## Malate dehydrogenase, cytoplasmic (Mdh1), Mus musculus (entries 1 to 228 of 684)

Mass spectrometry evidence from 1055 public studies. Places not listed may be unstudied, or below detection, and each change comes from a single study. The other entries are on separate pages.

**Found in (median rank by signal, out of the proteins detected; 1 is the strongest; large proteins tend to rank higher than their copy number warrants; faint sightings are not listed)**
- midbrain [no. 10 of 5100 (1 study)]
- rod photoreceptors [no. 7 of 1100 (1 study)]
- small intestine [no. 17 of 5200 (3 studies, 10 to 38)]
- cone photoreceptors [no. 8 of 1100 (1 study)]
- cardiac outflow tract [no. 23 of 6200 (1 study)]
- right atrium [no. 23 of 5500 (2 studies, 5 to 41)]
- left atrium [no. 26 of 5300 (2 studies, 6 to 45)]
- forebrain excitatory neurons [no. 24 of 4700 (1 study)]
- neural retina [no. 28 of 6200 (2 studies, 26 to 30)]
- kidney [no. 24 of 4600 (29 studies, middle half 18 to 40)]
- muscle-tendon junction [no. 21 of 3400 (1 study)]
- olfactory bulb [no. 22 of 3600 (3 studies, 15 to 40)]
- left ventricle [no. 25 of 4600 (7 studies, 5 to 73)]
- gonadal adipose tissue [no. 30 of 6400 (1 study)]
- pancreatic islets [no. 28 of 5500 (7 studies, 5 to 130)]
- right ventricle [no. 28 of 4800 (4 studies, 11 to 41)]
- stomach [no. 35 of 7700 (3 studies, 21 to 78)]
- subcutaneous white adipose tissue [no. 32 of 6100 (3 studies, 15 to 41)]
- splenic red pulp macrophages [no. 34 of 6400 (1 study)]
- corpus callosum [no. 30 of 5100 (2 studies, 25 to 36)]
- hypothalamus [no. 28 of 3900 (9 studies, middle half 16 to 35)]
- submandibular gland [no. 28 of 3900 (1 study)]
- splenic marginal zone B cells [no. 34 of 4900 (1 study)]
- marginal zone B cells [no. 34 of 4900 (1 study)]
- heart [no. 29 of 3300 (40 studies, middle half 18 to 48)]
- glomerulus [no. 33 of 4200 (5 studies, 28 to 88)]
- peripheral nerve [no. 28 of 2900 (1 study)]
- heart left ventricle [no. 26 of 2500 (8 studies, middle half 16 to 36)]
- soleus muscle [no. 32 of 3500 (8 studies, middle half 22 to 34)]
- dentate gyrus granule cell layer [no. 33 of 3700 (1 study)]
- inhibitory forebrain neurons [no. 34 of 3800 (1 study)]
- nucleus accumbens [no. 24 of 1700 (4 studies, 11 to 47)]
- circle of Willis [no. 37 of 4000 (1 study)]
- hippocampus [no. 38 of 4100 (49 studies, middle half 28 to 58)]
- hippocampal CA pyramidal cell layer [no. 37 of 3800 (1 study)]
- heart infarct border zone [no. 33 of 2900 (1 study)]
- spleen T cells [no. 36 of 3300 (1 study)]
- large intestine [no. 54 of 7300 (1 study)]
- primary neurons [no. 45 of 5000 (2 studies, 32 to 58)]
- brain [no. 42 of 4300 (47 studies, middle half 26 to 69)]
- striatum [no. 44 of 4700 (11 studies, middle half 32 to 49)]
- natural killer cells [no. 44 of 4600 (1 study)]
- cerebellum [no. 39 of 3600 (11 studies, middle half 23 to 52)]
- brain interstitial fluid [no. 15 of 510 (1 study)]
- spleen B cells [no. 52 of 5900 (2 studies, 39 to 64)]
- thalamus [no. 48 of 5200 (2 studies, 34 to 63)]
- brainstem [no. 39 of 3300 (1 study)]
- thymus [no. 60 of 7800 (3 studies, 46 to 67)]
- microglia [no. 52 of 5600 (10 studies, middle half 39 to 130)]
- cancer-associated fibroblasts [no. 52 of 5500 (1 study)]
- naive CD8+ T cells [no. 48 of 4700 (2 studies, 30 to 67)]
- primary hepatocytes [no. 50 of 4900 (2 studies, 45 to 56)]
- jejunum [no. 48 of 4500 (4 studies, 33 to 120)]
- cerebral cortex [no. 48 of 4400 (16 studies, middle half 40 to 97)]
- spinal cord [no. 42 of 3300 (6 studies, 11 to 54)]
- visceral adipose tissue [no. 58 of 6300 (2 studies, 26 to 91)]
- kidney tubules [no. 58 of 6100 (2 studies, 53 to 63)]
- epididymal white adipose tissue [no. 52 of 4800 (5 studies, 20 to 65)]
- nucleus pulposus [no. 49 of 4300 (1 study)]
- sciatic nerve [no. 58 of 5500 (6 studies, 39 to 260)]
- rectus femoris muscle [no. 41 of 2700 (1 study)]
- cortex [no. 40 of 2500 (5 studies, 4 to 110)]
- kidney (Mus musculus with Mouse kidney parvovirus) [no. 37 of 2100 (1 study)]
- adipose tissue [no. 66 of 6500 (1 study)]
- dorsal root ganglion [no. 74 of 7900 (3 studies, 59 to 790)]
- ventral mesencephalon [no. 32 of 1500 (1 study)]
- caudate putamen [no. 32 of 1500 (1 study)]
- peritoneal exudate cells [no. 58 of 4700 (1 study)]
- brain endothelial cells [no. 47 of 3100 (7 studies, 23 to 400)]
- medial forebrain bundle [no. 33 of 1500 (1 study)]
- intestine [no. 68 of 6000 (4 studies, 18 to 170)]
- astrocytes [no. 73 of 6800 (2 studies, 50 to 96)]
- cultured hippocampal neurons [no. 59 of 4400 (1 study)]
- frontal cortex [no. 58 of 4200 (3 studies, 10 to 210)]
- spleen [no. 71 of 6100 (13 studies, middle half 28 to 100)]
- skeletal muscle [no. 50 of 3000 (18 studies, middle half 42 to 58)]
- B cells [no. 72 of 6000 (3 studies, 64 to 1500)]
- subcutaneous adipose tissue [no. 74 of 6200 (2 studies, 26 to 120)]
- gonadal white adipocytes [no. 83 of 7600 (1 study)]
- retina [no. 53 of 3000 (16 studies, middle half 33 to 76)]
- prefrontal cortex [no. 72 of 5600 (4 studies, 23 to 120)]
- kidney glomerulus [no. 90 of 8800 (1 study)]
- forebrain [no. 66 of 4700 (2 studies, 27 to 100)]
- liver [no. 66 of 4300 (100 studies, middle half 42 to 100)]
- peritoneal mast cells [no. 69 of 4700 (1 study)]
- splenic CD4+ T cells [no. 42 of 1700 (1 study)]
- prostate [no. 57 of 3100 (2 studies, 50 to 64)]
- cortical cultures (Mus musculus with Human alphaherpesvirus 1) [no. 66 of 4100 (1 study)]
- mixed forebrain culture [no. 61 of 3300 (1 study)]
- brown adipose tissue [no. 66 of 3800 (12 studies, middle half 51 to 86)]
- diaphragm [no. 83 of 6100 (1 study)]
- ventral tegmental area [no. 61 of 3200 (1 study)]
- gastrocnemius muscle [no. 52 of 2300 (8 studies, middle half 40 to 60)]
- extensor digitorum longus muscle [no. 63 of 3400 (2 studies, 58 to 68)]
- peritoneal macrophages [no. 90 of 6800 (1 study)]
- glomeruli [no. 110 of 9700 (1 study)]
- pelvis [no. 88 of 6100 (1 study)]
- cardiomyocytes [no. 46 of 1600 (4 studies, 32 to 52)]
- cortico-hippocampal neurons [no. 71 of 3800 (1 study)]
- kidney cortex [no. 48 of 1700 (2 studies, 26 to 70)]
- suprachiasmatic nucleus [no. 45 of 1500 (1 study)]
- neuroblastoma tumor [no. 110 of 8200 (2 studies, 86 to 120)]
- CD4+ T cells [no. 91 of 6100 (9 studies, middle half 43 to 190)]
- activated B cells [no. 100 of 7800 (2 studies, 63 to 140)]
- forearm bone [no. 95 of 6400 (1 study)]
- hepatocytes [no. 75 of 3900 (5 studies, 35 to 420)]
- ovary [no. 100 of 6900 (2 studies, 59 to 140)]
- paw skin [no. 100 of 6900 (2 studies, 96 to 100)]
- aortic root [no. 61 of 2400 (1 study)]
- sublingual gland [no. 79 of 3900 (1 study)]
- IMG microglial cells [no. 110 of 7700 (2 studies, 100 to 120)]
- tibialis anterior muscle [no. 56 of 1900 (4 studies, 45 to 86)]
- MIN6 cells [no. 98 of 5600 (2 studies, 73 to 120)]
- preMegE bone marrow progenitors [no. 85 of 4200 (1 study)]
- colonic mucus [no. 51 of 1500 (1 study)]
- blood basophils [no. 80 of 3700 (1 study)]
- intestinal epithelial cells [no. 110 of 7300 (1 study)]
- γδT17 cells [no. 110 of 6100 (1 study)]
- small intestine epithelium [no. 90 of 4200 (2 studies, 84 to 97)]
- motor cortex [no. 64 of 2100 (1 study)]
- pancreatic beta cells [no. 74 of 2700 (2 studies, 7 to 140)]
- spinal cord stem cell cultures [no. 100 of 4900 (1 study)]
- cultured microglia [no. 120 of 7000 (1 study)]
- calvaria [no. 100 of 4600 (1 study)]
- Purkinje cells [no. 77 of 2600 (1 study)]
- spinal cord macrophages [no. 140 of 8400 (1 study)]
- ear dermis [no. 70 of 2000 (1 study)]
- cortical thymic epithelial cells [no. 86 of 2900 (1 study)]
- thoracic aorta [no. 110 of 4400 (2 studies, 53 to 160)]
- muscle [no. 96 of 3500 (3 studies, 68 to 130)]
- somatosensory cortex [no. 26 of 250 (1 study)]
- aorta [no. 86 of 2800 (6 studies, 65 to 160)]
- cochlea [no. 59 of 1300 (1 study)]
- cortical astrocytes [no. 100 of 3900 (2 studies, 88 to 120)]
- naive CD4+ T cells [no. 100 of 3500 (4 studies, 44 to 120)]
- triceps brachii muscle [no. 76 of 2000 (1 study)]
- colon [no. 100 of 3400 (11 studies, middle half 85 to 130)]
- cortical neurons [no. 120 of 4900 (9 studies, middle half 65 to 250)]
- hippocampal slice culture [no. 74 of 1800 (1 study)]
- hippocampal neurons [no. 150 of 7300 (2 studies, 41 to 260)]
- tenocytes [no. 140 of 6200 (1 study)]
- late 1-cell embryo [no. 130 of 5200 (2 studies)]
- osteoclasts [no. 110 of 3400 (1 study)]
- C2C12 myotubes [no. 110 of 3700 (4 studies, 81 to 140)]
- medial prefrontal cortex [no. 90 of 2400 (1 study)]
- Hoxb8-derived macrophages [no. 130 of 5100 (2 studies, 120 to 140)]
- embryonic cerebral cortex [no. 150 of 6200 (2 studies, 120 to 180)]
- cecum [no. 120 of 4200 (1 study)]
- NSC-34 cells [no. 160 of 6300 (1 study)]
- ileum [no. 78 of 1600 (3 studies, 25 to 200)]
- cortical GFP-negative cells [no. 120 of 3900 (2 studies, 120 to 130)]
- late 2-cell embryo [no. 140 of 5200 (2 studies, 140 to 150)]
- distal colon [no. 150 of 6000 (1 study)]
- femur [no. 120 of 3700 (2 studies, 87 to 160)]
- NCU10K cells [no. 120 of 3600 (1 study)]
- quadriceps muscle [no. 120 of 3100 (3 studies, 62 to 140)]
- seminal vesicle fluid [no. 48 of 530 (2 studies, 46 to 49)]
- mesangial cells [no. 120 of 3500 (1 study)]
- muscle stem cells [no. 160 of 5900 (2 studies, 36 to 290)]
- reprogrammed hepatocytes [no. 130 of 3800 (1 study)]
- pancreatic epithelial cells [no. 160 of 5400 (1 study)]
- abscess interface (Mus musculus with Staphylococcus aureus) [no. 100 of 2200 (1 study)]
- pancreas [no. 150 of 4800 (4 studies, 81 to 620)]
- saliva [no. 120 of 2700 (1 study)]
- pluripotent stem cells [no. 190 of 7000 (1 study)]
- proximal colon [no. 170 of 5900 (1 study)]
- T cells [no. 160 of 5100 (4 studies, 37 to 200)]
- podocytes [no. 170 of 5500 (2 studies, 140 to 200)]
- gonadal white adipose tissue [no. 74 of 1000 (1 study)]
- skin [no. 120 of 2600 (4 studies, 100 to 160)]
- preCFU-E bone marrow progenitors [no. 160 of 4400 (1 study)]
- lung [no. 170 of 5000 (22 studies, middle half 110 to 260)]
- activated CD4+ T cells [no. 160 of 4600 (2 studies, 110 to 210)]
- gastric epithelial cells [no. 160 of 4400 (1 study)]
- flexor digitorum brevis muscle [no. 100 of 1700 (1 study)]
- superior mesenteric artery [no. 120 of 2400 (1 study)]
- intestinal juice [no. 47 of 360 (1 study)]
- CGR8 cells [no. 190 of 6000 (1 study)]
- intestinal organoids [no. 170 of 4600 (3 studies, 120 to 280)]
- back skin dermis [no. 110 of 1900 (1 study)]
- kidney abscess (Mus musculus with Staphylococcus aureus) [no. 120 of 2100 (1 study)]
- AML12 cells [no. 170 of 4100 (3 studies, 140 to 330)]
- iKras PDAC cells [no. 190 of 5100 (1 study)]
- fetal liver HSPCs [no. 160 of 3800 (1 study)]
- CD8+ T cells [no. 210 of 6500 (15 studies, middle half 100 to 290)]
- neocortex [no. 190 of 5100 (1 study)]
- Paneth cells (Mus musculus with Salmonella enterica) [no. 180 of 4600 (1 study)]
- spinal cord neural stem cells [no. 200 of 5400 (1 study)]
- Neuro-2a cells [no. 200 of 5200 (4 studies, 72 to 260)]
- colon crypt stem cells [no. 110 of 1600 (1 study)]
- testis [no. 190 of 4800 (10 studies, middle half 160 to 270)]
- colon secretory progenitor cells [no. 94 of 1100 (1 study)]
- ileum (Mus musculus with Schistosoma mansoni) [no. 94 of 1100 (1 study)]
- colon tuft cells [no. 84 of 830 (1 study)]
- neural progenitor cells [no. 140 of 2400 (3 studies, 140 to 160)]
- hippocampal graft (Homo sapiens with Mus musculus) [no. 260 of 7600 (1 study)]
- immortalized bone marrow-derived macrophages [no. 200 of 4400 (5 studies, 120 to 460)]
- cortical neurons (Mus musculus with West Nile virus) [no. 210 of 4800 (1 study)]
- bone marrow pro/pre-B cells [no. 190 of 4200 (1 study)]
- liver sinusoidal endothelial cells [no. 240 of 6500 (1 study)]
- bone marrow [no. 160 of 2600 (5 studies, 27 to 180)]
- mini-oocytes [no. 240 of 6000 (1 study)]
- lacrimal gland [no. 120 of 1500 (1 study)]
- B16-F10 cells [no. 260 of 7400 (1 study)]
- Paneth cells [no. 210 of 4600 (1 study)]
- Hepa 1-6 cells [no. 240 of 6100 (2 studies, 220 to 260)]
- RAW264.7 cells [no. 190 of 3800 (6 studies, 110 to 250)]
- MEF cells [no. 220 of 5100 (1 study)]
- C2C12 cells [no. 240 of 6100 (2 studies, 110 to 380)]
- lung tumor [no. 220 of 5000 (2 studies, 170 to 270)]
- BV-2 cells [no. 240 of 6000 (5 studies, 160 to 350)]
- MII oocytes [no. 190 of 3800 (4 studies, 150 to 240)]
- hematopoietic stem cells [no. 120 of 1500 (3 studies, 99 to 310)]
- bone marrow monocytes [no. 200 of 4100 (1 study)]
- LM3 cells [no. 240 of 5800 (1 study)]
- bone marrow stromal cells [no. 91 of 800 (1 study)]
- EpH4 cells [no. 140 of 1800 (1 study)]
- colon absorptive progenitor cells [no. 130 of 1600 (1 study)]
- bone marrow-derived macrophages (Mus musculus with Mycobacterium avium) [no. 150 of 2100 (1 study)]
- MutuDC cells [no. 260 of 6400 (1 study)]
- lineage-negative bone marrow cells [no. 210 of 4000 (1 study)]
- GT1-7 cells [no. 200 of 3700 (1 study)]
- tear fluid [no. 120 of 1300 (2 studies, 94 to 150)]
- colon enterocytes [no. 130 of 1500 (1 study)]
- seminal vesicle [no. 80 of 560 (1 study)]
- blood plasma (Mus musculus with Candida albicans) [no. 72 of 450 (1 study)]
- glomerular endothelial cells [no. 220 of 4000 (1 study)]
- N9 microglia [no. 270 of 6300 (1 study)]